## argC N-acetyl-gamma-glutamyl-phosphate reductase in Escherichia coli

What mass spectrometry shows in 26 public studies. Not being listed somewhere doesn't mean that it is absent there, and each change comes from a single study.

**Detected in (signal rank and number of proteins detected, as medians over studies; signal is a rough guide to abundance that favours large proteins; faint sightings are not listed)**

- cultured cells	rank 490 of 1600 (20 studies, middle half 460 to 780)
- cultured cells (Escherichia coli with Piromyces finnis)	rank 830 of 1600 (1 study)
- biofilm	rank 1700 of 2400 (1 study)
- biofilm (Proteus mirabilis with Escherichia coli)	rank 2600 of 5300 (1 study)
- biofilm (Proteus mirabilis with Escherichia coli with Enterococcus faecalis)	rank 3000 of 5700 (1 study)

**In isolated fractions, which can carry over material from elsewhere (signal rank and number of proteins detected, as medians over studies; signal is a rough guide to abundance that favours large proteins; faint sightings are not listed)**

- cultured cells, 50S ribosomal subunits	rank 120 of 560 (1 study)
- cultured cells, soluble fraction	rank 390 of 2100 (1 study)

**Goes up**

- biofilms of Escherichia coli strain Ec775; TMN vs water control: 1.7-fold (n=4)
- Escherichia coli clinical strain B36 cells; human serum vs RPMI medium, 2 h: 8.1-fold (n=6)
- Escherichia coli K-12 DH5α cells grown in M9LB medium; early stationary phase vs exponential phase: 7.3-fold (n=3)
- engineered formatotrophic Escherichia coli K4 strains; evolved K4Me2 vs K4e parental strain: quantified only in K4Me2 (n=3)
- Escherichia coli BW25113 cells grown in M9 minimal medium; argR deletion vs wild type, both in glucose: 4.2-fold (n=3)
- Escherichia coli BW25113 cells grown in M9 minimal medium; argR deletion vs wild type, both in glucose plus L-arginine: 210-fold (n=3)
- Escherichia coli BW25113 cells grown in M9 minimal medium; argR deletion vs wild type, both in glucose plus casamino acids: 41-fold (n=3)
- engineered E. coli strain MX203 cultures; 0.5 mM IPTG vs no IPTG, phaB plasmid: 3.1-fold (n=3)

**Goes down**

- Escherichia coli K-12 DH5α cells grown in M9LB medium; exponential phase vs lag phase: 1.9-fold (n=3)
- Escherichia coli K-12 MG1655 cells grown in Gutnick minimal medium and nitrogen-starved for 24 h; sdsR deletion vs wild type: 2.5-fold (n=3)
- Escherichia coli BW25113 cells grown in M9 minimal medium; glucose plus L-arginine vs glucose only, wild type: 41-fold (n=3)
- Escherichia coli BW25113 cells grown in M9 minimal medium; glucose plus casamino acids vs glucose only, wild type: 12-fold (n=3)
- Escherichia coli cells grown in M9 minimal medium; glucose plus casamino acids vs glucose only, strain LY177: quantified only in LY177 glucose (n=3)

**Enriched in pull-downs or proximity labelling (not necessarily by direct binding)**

- soluble lysate of Escherichia coli on Ni-NTA columns; Resc4 pull-down vs column without bait: 7.7-fold (n=2)